**DNAJB14, J domain-containing protein, Gallus gallus**

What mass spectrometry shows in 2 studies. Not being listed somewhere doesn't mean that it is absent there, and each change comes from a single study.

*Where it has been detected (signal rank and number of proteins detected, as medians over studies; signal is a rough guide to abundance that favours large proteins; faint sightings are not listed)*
* chondrogenic micromass culture | #3500 of 5900 (1 study)

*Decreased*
* chondrogenic micromass cultures from chicken embryonic limb bud chondroprogenitor cells; day 6 vs day 1 of chondrogenic culture: 3.1× (n=3)

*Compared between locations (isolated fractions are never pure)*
* Gallus gallus embryo cells; migrasomes (collagen) vs cell body: 2.6× higher (n=3)